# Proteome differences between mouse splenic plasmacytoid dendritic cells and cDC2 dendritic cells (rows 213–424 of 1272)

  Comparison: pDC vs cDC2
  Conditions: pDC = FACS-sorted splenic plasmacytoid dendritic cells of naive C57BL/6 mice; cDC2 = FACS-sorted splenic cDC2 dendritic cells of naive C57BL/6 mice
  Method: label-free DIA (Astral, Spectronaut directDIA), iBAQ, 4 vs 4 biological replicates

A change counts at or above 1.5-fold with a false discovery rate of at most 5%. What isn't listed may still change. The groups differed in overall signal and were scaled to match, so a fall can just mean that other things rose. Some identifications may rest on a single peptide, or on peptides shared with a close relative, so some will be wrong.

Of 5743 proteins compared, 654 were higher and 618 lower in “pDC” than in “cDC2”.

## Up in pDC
  Tom1, Target of Myb1 membrane trafficking protein [O88746]; 5.5-fold, 4/4 agree
  Ly6c2, Lymphocyte antigen 6C2 [P0CW03]; 5.5-fold, 4/4 agree
  Cmah, Cytidine monophosphate-N-acetylneuraminic acid hydroxylase [Q61419]; 5.4-fold, 4/4 agree
  Asph, Aspartyl/asparaginyl beta-hydroxylase [Q8BSY0]; 5.3-fold, 4/4 agree
  Atp2b4, Plasma membrane calcium-transporting ATPase 4 [Q6Q477]; 5.3-fold, 4/4 agree
  Lag3, Lymphocyte activation gene 3 protein [Q61790]; 5.2-fold, 4/4 agree
  Adss1, Adenylosuccinate synthetase isozyme 1 [P28650]; 5.2-fold, 4/4 agree
  Elob, Elongin-B [P62869]; 5.2-fold, 4/4 agree
  Atp5pd, ATP synthase peripheral stalk subunit d, mitochondrial [Q9DCX2]; 5.1-fold, 4/4 agree
  Mycbp, c-Myc-binding protein [Q9EQS3]; 5.1-fold, 4/4 agree
  Snapin, SNARE-associated protein Snapin [Q9Z266]; 5.1-fold, 4/4 agree
  Gnb4, Guanine nucleotide-binding protein subunit beta-4 [P29387]; 5.1-fold, 4/4 agree
  Idi1, Isopentenyl-diphosphate Delta-isomerase 1 [P58044]; 5.1-fold, 4/4 agree
  Ppm1l, Protein phosphatase 1L [Q8BHN0]; 5-fold, 4/4 agree
  Emc8, ER membrane protein complex subunit 8 [O70378]; 5-fold, 4/4 agree
  Tmed3, Transmembrane emp24 domain-containing protein 3 [Q78IS1]; 4.9-fold, 4/4 agree
  Uqcrb, Cytochrome b-c1 complex subunit 7 [Q9D855]; 4.9-fold, 4/4 agree
  Acyp1, Acylphosphatase-1 [P56376]; 4.9-fold, 4/4 agree
  Mpeg1, Macrophage-expressed gene 1 protein [A1L314]; 4.8-fold, 4/4 agree
  Bola2, BolA-like protein 2 [Q8BGS2]; 4.8-fold, 4/4 agree
  Sod1, Superoxide dismutase [Cu-Zn] [P08228]; 4.8-fold, 4/4 agree
  Ppp1r14b, Protein phosphatase 1 regulatory subunit 14B [Q62084]; 4.7-fold, 4/4 agree
  Srgap3, SLIT-ROBO Rho GTPase-activating protein 3 [Q812A2]; 4.7-fold, 4/4 agree
  Banf1, Barrier-to-autointegration factor [O54962]; 4.7-fold, 4/4 agree
  Cox5b, Cytochrome c oxidase subunit 5B, mitochondrial [P19536]; 4.7-fold, 4/4 agree
  Gstp1, Glutathione S-transferase P 1 [P19157]; 4.6-fold, 4/4 agree
  S100a13, Protein S100-A13 [P97352]; 4.6-fold, 4/4 agree
  Gltp, Glycolipid transfer protein [Q9JL62]; 4.6-fold, 4/4 agree
  Stambpl1, AMSH-like protease [Q76N33]; 4.6-fold, 4/4 agree
  Prkca, Protein kinase C alpha type [P20444]; 4.5-fold, 4/4 agree
  Ahnak, E9AHNAK nucleoprotein (desmoyokin) [E9Q616]; 4.5-fold, 4/4 agree
  Serpinh1, Serpin H1 [P19324]; 4.5-fold, 4/4 agree
  Ppm1h, Protein phosphatase 1H [Q3UYC0]; 4.5-fold, 4/4 agree
  Itsn1, Intersectin-1 [Q9Z0R4]; 4.5-fold, 4/4 agree
  Itpa, Inosine triphosphate pyrophosphatase [Q9D892]; 4.5-fold, 4/4 agree
  Arl11, ADP-ribosylation factor-like protein 11 [Q6P3A9]; 4.4-fold, 4/4 agree
  Them6, Protein THEM6 [Q80ZW2]; 4.4-fold, 4/4 agree
  Pdlim1, PDZ and LIM domain protein 1 [O70400]; 4.4-fold, 4/4 agree
  Capn5, Calpain-5 [O08688]; 4.4-fold, 4/4 agree
  Kctd12, BTB/POZ domain-containing protein KCTD12 [Q6WVG3]; 4.3-fold, 4/4 agree
  Grn, Progranulin [P28798]; 4.3-fold, 4/4 agree
  Pdia5, Protein disulfide-isomerase A5 [Q921X9]; 4.2-fold, 4/4 agree
  Rps21, Small ribosomal subunit protein eS21 [Q9CQR2]; 4.2-fold, 4/4 agree
  Atp1a3, Sodium/potassium-transporting ATPase subunit alpha-3 [Q6PIC6]; 4.2-fold, 4/4 agree
  Tubb2b, Tubulin beta-2B chain [Q9CWF2]; 4.2-fold, 3/3 agree
  Ly6d, Lymphocyte antigen 6D [P35459]; 4.2-fold, 4/4 agree
  Naxe, NAD(P)H-hydrate epimerase [Q8K4Z3]; 4.2-fold, 4/4 agree
  Man2a2, Alpha-mannosidase 2x [Q8BRK9]; 4.2-fold, 4/4 agree
  Ndufs6, NADH dehydrogenase [ubiquinone] iron-sulfur protein 6, mitochondrial [P52503]; 4.2-fold, 4/4 agree
  Ly6a, Lymphocyte antigen 6A-2/6E-1 [P05533]; 4.1-fold, 4/4 agree
  Gm2a, Ganglioside GM2 activator [Q60648]; 4.1-fold, 4/4 agree
  Ndufs8, NADH dehydrogenase [ubiquinone] iron-sulfur protein 8, mitochondrial [Q8K3J1]; 4.1-fold, 4/4 agree
  Ndufa5, NADH dehydrogenase [ubiquinone] 1 alpha subcomplex subunit 5 [Q9CPP6]; 4.1-fold, 4/4 agree
  Derpc, Decreased expression in renal and prostate cancer protein [P0CG14]; 4.1-fold, 4/4 agree
  Cstb, Cystatin-B [Q62426]; 4.1-fold, 4/4 agree
  Lsm8, U6 snRNA-associated Sm-like protein LSm8 [Q6ZWM4]; 4.1-fold, 4/4 agree
  Sf3b5, Splicing factor 3B subunit 5 [Q923D4]; 4.1-fold, 4/4 agree
  Ubl4a, Ubiquitin-like protein 4A [P21126]; 4.1-fold, 4/4 agree
  Padi2, Protein-arginine deiminase type-2 [Q08642]; 4.1-fold, 4/4 agree
  Psap, Prosaposin [Q61207]; 4-fold, 4/4 agree
  Tle5, TLE family member 5 [P63002]; 4-fold, 4/4 agree
  Q8VE95, UPF0598 protein C8orf82 homolog; 4-fold, 4/4 agree
  Stard3, StAR-related lipid transfer protein 3 [Q61542]; 4-fold, 4/4 agree
  Mff, Mitochondrial fission factor [Q6PCP5]; 4-fold, 4/4 agree
  Lsm7, U6 snRNA-associated Sm-like protein LSm7 [Q9CQQ8]; 3.9-fold, 4/4 agree
  Ifnar2, Interferon alpha/beta receptor 2 [O35664]; 3.9-fold, 4/4 agree
  Pls3, Plastin-3 [Q99K51]; 3.9-fold, 4/4 agree
  Smim5, Small integral membrane protein 5 [Q8BT42]; 3.9-fold, 3/3 agree
  Tmsb4x, Thymosin beta-4 [P20065]; 3.9-fold, 4/4 agree
  Nceh1, Neutral cholesterol ester hydrolase 1 [Q8BLF1]; 3.8-fold, 4/4 agree
  Ppil1, Peptidyl-prolyl cis-trans isomerase-like 1 [Q9D0W5]; 3.8-fold, 4/4 agree
  Stk31, Serine/threonine-protein kinase 31 [Q99MW1]; 3.8-fold, 2/2 agree
  Sh3bgrl3, SH3 domain-binding glutamic acid-rich-like protein 3 [Q91VW3]; 3.8-fold, 4/4 agree
  Nrp1, Neuropilin-1 [P97333]; 3.7-fold, 4/4 agree
  Lamtor2, Ragulator complex protein LAMTOR2 [Q9JHS3]; 3.7-fold, 4/4 agree
  Slc39a7, Zinc transporter SLC39A7 [Q31125]; 3.7-fold, 4/4 agree
  Clpp, ATP-dependent Clp protease proteolytic subunit, mitochondrial [O88696]; 3.7-fold, 4/4 agree
  Dst, Dystonin [Q91ZU6]; 3.7-fold, 4/4 agree
  Nckipsd, NCK-interacting protein with SH3 domain [Q9ESJ4]; 3.7-fold, 4/4 agree
  Calcoco1, Calcium-binding and coiled-coil domain-containing protein 1 [Q8CGU1]; 3.6-fold, 4/4 agree
  Mcrip1, Mapk-regulated corepressor-interacting protein 1 [Q3UGS4]; 3.6-fold, 4/4 agree
  Slc9a1, Sodium/hydrogen exchanger 1 [Q61165]; 3.6-fold, 4/4 agree
  Ern1, Serine/threonine-protein kinase/endoribonuclease IRE1 [Q9EQY0]; 3.6-fold, 4/4 agree
  Acy1, Aminoacylase-1 [Q99JW2]; 3.6-fold, 4/4 agree
  Txn, Thioredoxin [P10639]; 3.5-fold, 4/4 agree
  Inpp4a, Inositol polyphosphate-4-phosphatase type I A [Q9EPW0]; 3.5-fold, 4/4 agree
  Ppih, Peptidyl-prolyl cis-trans isomerase H [Q9D868]; 3.5-fold, 4/4 agree
  Tollip, Toll-interacting protein [Q9QZ06]; 3.5-fold, 4/4 agree
  Vps25, Vacuolar protein-sorting-associated protein 25 [Q9CQ80]; 3.5-fold, 4/4 agree
  Ahdc1, Transcription factor Gibbin [Q6PAL7]; 3.5-fold, 3/3 agree
  Abhd14b, Putative protein-lysine deacylase ABHD14B [Q8VCR7]; 3.5-fold, 4/4 agree
  Fdps, Farnesyl pyrophosphate synthase [Q920E5]; 3.5-fold, 4/4 agree
  Bloc1s1, Biogenesis of lysosome-related organelles complex 1 subunit 1 [O55102]; 3.5-fold, 4/4 agree
  Slc39a1, Zinc transporter ZIP1 [Q9QZ03]; 3.5-fold, 3/3 agree
  Rps6ka1, Ribosomal protein S6 kinase alpha-1 [P18653]; 3.5-fold, 4/4 agree
  Capns2, Calpain small subunit 2 [Q9D7J7]; 3.5-fold, 2/2 agree
  Tpk1, Thiamine pyrophosphokinase 1 [Q9R0M5]; 3.5-fold, 4/4 agree
  Rab6b, Ras-related protein Rab-6B [P61294]; 3.4-fold, 4/4 agree
  Tomm22, Mitochondrial import receptor subunit TOM22 homolog [Q9CPQ3]; 3.4-fold, 4/4 agree
  Selenow, Selenoprotein W [P63300]; 3.4-fold, 4/4 agree
  Bhlha15, Class A basic helix-loop-helix protein 15 [Q9QYC3]; 3.4-fold, 4/4 agree
  Snu13, NHP2-like protein 1 [Q9D0T1]; 3.4-fold, 4/4 agree
  Txn2, Thioredoxin, mitochondrial [P97493]; 3.4-fold, 4/4 agree
  Ddah2, Putative hydrolase DDAH2 [Q99LD8]; 3.3-fold, 4/4 agree
  Trex1, Three-prime repair exonuclease 1 [Q91XB0]; 3.3-fold, 4/4 agree
  Prkag2, 5'-AMP-activated protein kinase subunit gamma-2 [Q91WG5]; 3.3-fold, 4/4 agree

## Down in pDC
  Abca9, ATP-binding cassette sub-family A member 9 [Q8K449]; 4.3-fold, 3/3 agree
  Kdm4a, Lysine-specific demethylase 4A [Q8BW72]; 4.2-fold, 2/2 agree
  Cyria, CYFIP-related Rac1 interactor A [Q8BHZ0]; 4.2-fold, 4/4 agree
  Wdr41, WD repeat-containing protein 41 [Q3UDP0]; 4.2-fold, 3/3 agree
  C4b, Complement C4-B [P01029]; 4.2-fold, 3/3 agree
  Zng1, Zinc-regulated GTPase metalloprotein activator 1 [Q8VEH6]; 4.2-fold, 2/2 agree
  Snx20, Sorting nexin-20 [Q9D2Y5]; 4.1-fold, 4/4 agree
  Shtn1, Shootin-1 [Q8K2Q9]; 4.1-fold, 4/4 agree
  Pstpip2, Proline-serine-threonine phosphatase-interacting protein 2 [Q99M15]; 4.1-fold, 2/2 agree
  Jak2, Tyrosine-protein kinase JAK2 [Q62120]; 4-fold, 4/4 agree
  Agpat4, 1-acyl-sn-glycerol-3-phosphate acyltransferase delta [Q8K4X7]; 4-fold, 2/2 agree
  Themis, Protein THEMIS [Q8BGW0]; 4-fold, 4/4 agree
  Cotl1, Coactosin-like protein [Q9CQI6]; 4-fold, 4/4 agree
  Amacr, Alpha-methylacyl-CoA racemase [O09174]; 4-fold, 2/2 agree
  Sipa1l3, Signal-induced proliferation-associated 1-like protein 3 [G3X9J0]; 4-fold, 2/2 agree
  Notch2, Neurogenic locus notch homolog protein 2 [O35516]; 3.9-fold, 2/2 agree
  Tkfc, Triokinase/FMN cyclase [Q8VC30]; 3.9-fold, 4/4 agree
  Dnajb4, DnaJ homolog subfamily B member 4 [Q9D832]; 3.9-fold, 3/3 agree
  Oas1a, 2'-5'-oligoadenylate synthase 1A [P11928]; 3.9-fold, 4/4 agree
  Arrdc1, Arrestin domain-containing protein 1 [Q99KN1]; 3.9-fold, 2/2 agree
  Tpmt, Thiopurine S-methyltransferase [O55060]; 3.9-fold, 3/3 agree
  Stx11, Syntaxin-11 [Q9D3G5]; 3.8-fold, 3/3 agree
  Apobr, Apolipoprotein B receptor [Q8VBT6]; 3.8-fold, 4/4 agree
  Rem1, GTP-binding protein REM 1 [O35929]; 3.8-fold, 2/2 agree
  Eif2ak4, eIF-2-alpha kinase GCN2 [Q9QZ05]; 3.8-fold, 4/4 agree
  Ncaph, Condensin complex subunit 2 [Q8C156]; 3.8-fold, 4/4 agree
  Tnip1, TNFAIP3-interacting protein 1 [Q9WUU8]; 3.8-fold, 4/4 agree
  Pex3, Peroxisomal biogenesis factor 3 [Q9QXY9]; 3.8-fold, 4/4 agree
  Dgka, Diacylglycerol kinase alpha [O88673]; 3.7-fold, 3/3 agree
  Lipa, Lysosomal acid lipase/cholesteryl ester hydrolase [Q9Z0M5]; 3.6-fold, 4/4 agree
  Chek2, Serine/threonine-protein kinase Chk2 [Q9Z265]; 3.6-fold, 4/4 agree
  Dusp3, Dual specificity protein phosphatase 3 [Q9D7X3]; 3.6-fold, 4/4 agree
  Tmem68, DGAT1/2-independent enzyme synthesizing storage lipids [Q9D850]; 3.6-fold, 2/2 agree
  Nlrc4, NLR family CARD domain-containing protein 4 [Q3UP24]; 3.6-fold, 2/2 agree
  Npl, N-acetylneuraminate lyase [Q9DCJ9]; 3.6-fold, 4/4 agree
  Tcf7, Transcription factor 7 [Q00417]; 3.6-fold, 3/3 agree
  Stat4, Signal transducer and activator of transcription 4 [P42228]; 3.5-fold, 2/2 agree
  Sh3bp1, SH3 domain-binding protein 1 [P55194]; 3.5-fold, 4/4 agree
  Dock1, Dedicator of cytokinesis protein 1 [Q8BUR4]; 3.4-fold, 3/3 agree
  F13a1, Coagulation factor XIII A chain [Q8BH61]; 3.4-fold, 4/4 agree
  Kpna2, Importin subunit alpha-1 [P52293]; 3.4-fold, 3/3 agree
  Igsf6, Immunoglobulin superfamily member 6 [P0C6B7]; 3.4-fold, 2/2 agree
  Man1a1, Mannosyl-oligosaccharide 1,2-alpha-mannosidase IA [P45700]; 3.4-fold, 4/4 agree
  Satb1, DNA-binding protein SATB1 [Q60611]; 3.4-fold, 4/4 agree
  Ncapg2, Condensin-2 complex subunit G2 [Q6DFV1]; 3.4-fold, 4/4 agree
  Prim1, DNA primase small subunit [P20664]; 3.4-fold, 4/4 agree
  Ifngr1, Interferon gamma receptor 1 [P15261]; 3.4-fold, 2/2 agree
  Lhpp, Phospholysine phosphohistidine inorganic pyrophosphate phosphatase [Q9D7I5]; 3.4-fold, 2/2 agree
  Itgam, Integrin alpha-M [P05555]; 3.4-fold, 4/4 agree
  Sptb, Spectrin beta chain, erythrocytic [P15508]; 3.3-fold, 4/4 agree
  Cd22, B-cell receptor CD22 [P35329]; 3.3-fold, 4/4 agree
  Pygl, Glycogen phosphorylase, liver form [Q9ET01]; 3.3-fold, 4/4 agree
  Gdpd2, Glycerophosphoinositol inositolphosphodiesterase GDPD2 [Q9ESM6]; 3.3-fold, 2/2 agree
  Wdfy2, WD repeat and FYVE domain-containing protein 2 [Q8BUB4]; 3.3-fold, 2/2 agree
  Runx3, Runt-related transcription factor 3 [Q64131]; 3.3-fold, 4/4 agree
  Hk2, Hexokinase-2 [O08528]; 3.3-fold, 4/4 agree
  Myo1e, Unconventional myosin-Ie [E9Q634]; 3.3-fold, 4/4 agree
  Nhsl2, NHS-like protein 2 [B1AXH1]; 3.3-fold, 2/2 agree
  Marcksl1, MARCKS-related protein [P28667]; 3.3-fold, 4/4 agree
  Nol10, Nucleolar protein 10 [Q5RJG1]; 3.3-fold, 3/3 agree
  Zmym4, Zinc finger MYM-type protein 4 [A2A791]; 3.2-fold, 4/4 agree
  Arhgef18, Rho guanine nucleotide exchange factor 18 [Q6P9R4]; 3.2-fold, 4/4 agree
  Bcl3, B-cell lymphoma 3 protein homolog [Q9Z2F6]; 3.2-fold, 3/3 agree
  Atg9a, Autophagy-related protein 9A [Q68FE2]; 3.2-fold, 2/2 agree
  Ifit3, Interferon-induced protein with tetratricopeptide repeats 3 [Q64345]; 3.2-fold, 4/4 agree
  Ubac2, Ubiquitin-associated domain-containing protein 2 [Q8R1K1]; 3.2-fold, 4/4 agree
  Pla2g4a, Cytosolic phospholipase A2 [P47713]; 3.2-fold, 3/3 agree
  Rigi, Antiviral innate immune response receptor RIG-I [Q6Q899]; 3.2-fold, 4/4 agree
  Ckmt1, Creatine kinase U-type, mitochondrial [P30275]; 3.2-fold, 4/4 agree
  Kif21b, Kinesin-like protein KIF21B [Q9QXL1]; 3.2-fold, 3/3 agree
  Anxa3, Annexin A3 [O35639]; 3.1-fold, 4/4 agree
  Rin3, Ras and Rab interactor 3 [P59729]; 3.1-fold, 4/4 agree
  Prim2, DNA primase large subunit [P33610]; 3.1-fold, 4/4 agree
  Hck, Tyrosine-protein kinase HCK [P08103]; 3.1-fold, 4/4 agree
  Pms1, Q8PMS1 homolog 1, mismatch repair system component [Q8K119]; 3.1-fold, 2/2 agree
  Efhd1, EF-hand domain-containing protein D1 [Q9D4J1]; 3.1-fold, 4/4 agree
  Hdac4, Histone deacetylase 4 [Q6NZM9]; 3.1-fold, 3/3 agree
  Nadk, NAD kinase [P58058]; 3.1-fold, 4/4 agree
  Cbr2, Carbonyl reductase [NADPH] 2 [P08074]; 3.1-fold, 2/2 agree
  Plbd1, Phospholipase B-like 1 [Q8VCI0]; 3.1-fold, 4/4 agree
  Nop14, Nucleolar protein 14 [Q8R3N1]; 3.1-fold, 4/4 agree
  Mcm5, DNA replication licensing factor MCM5 [P49718]; 3.1-fold, 4/4 agree
  Cd244, Natural killer cell receptor 2B4 [Q07763]; 3.1-fold, 3/3 agree
  Birc2, Baculoviral IAP repeat-containing protein 2 [Q62210]; 3.1-fold, 4/4 agree
  Nfkb2, Nuclear factor NF-kappa-B p100 subunit [Q9WTK5]; 3-fold, 4/4 agree
  Ncapg, E9Non-SMC condensin I complex, subunit G [E9PWG6]; 3-fold, 4/4 agree
  Rap2a, Ras-related protein Rap-2a [Q80ZJ1]; 3-fold, 2/2 agree
  Klhl36, Kelch-like protein 36 [Q8R124]; 3-fold, 2/2 agree
  Rab32, Ras-related protein Rab-32 [Q9CZE3]; 3-fold, 4/4 agree
  Nr1h2, Oxysterols receptor LXR-beta [Q60644]; 3-fold, 2/2 agree
  Kif15, Kinesin-like protein KIF15 [Q6P9L6]; 3-fold, 3/3 agree
  Nol8, Nucleolar protein 8 [Q3UHX0]; 3-fold, 4/4 agree
  Mthfd2, Bifunctional methylenetetrahydrofolate dehydrogenase/cyclohydrolase, mitochondrial [P18155]; 3-fold, 4/4 agree
  Rap2b, Ras-related protein Rap-2b [P61226]; 3-fold, 4/4 agree
  Acot7, Cytosolic acyl coenzyme A thioester hydrolase [Q91V12]; 3-fold, 4/4 agree
  Thy1, Thy-1 membrane glycoprotein [P01831]; 3-fold, 4/4 agree
  Zmym3, Zinc finger MYM-type protein 3 [Q9JLM4]; 3-fold, 3/3 agree
  Mkln1, Muskelin [O89050]; 2.9-fold, 3/3 agree
  Sesn2, Sestrin-2 [P58043]; 2.9-fold, 2/2 agree
  Cntrob, Centrobin [Q8CB62]; 2.9-fold, 3/3 agree
  Wdfy4, WD repeat- and FYVE domain-containing protein 4 [E9Q2M9]; 2.9-fold, 4/4 agree
  Smc2, Structural maintenance of chromosomes protein 2 [Q8CG48]; 2.9-fold, 4/4 agree
  Slc7a1, High affinity cationic amino acid transporter 1 [Q09143]; 2.9-fold, 2/2 agree
  Ezh2, Histone-lysine N-methyltransferase EZH2 [Q61188]; 2.9-fold, 3/3 agree
  Riox1, Ribosomal oxygenase 1 [Q9JJF3]; 2.9-fold, 4/4 agree
  Limd2, LIM domain-containing protein 2 [Q8BGB5]; 2.9-fold, 4/4 agree